== Ile-Asp ==

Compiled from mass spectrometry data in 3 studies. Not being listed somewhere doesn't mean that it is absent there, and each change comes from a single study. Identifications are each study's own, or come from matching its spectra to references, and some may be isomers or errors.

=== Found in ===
- jejunum lumen (Homo sapiens); 1 study
- intestinal lumen (Homo sapiens); 1 study
- stool (Homo sapiens); 1 study
- A549 cells (Homo sapiens); 1 study
- A549 cells (Homo sapiens with Rickettsia parkeri); 1 study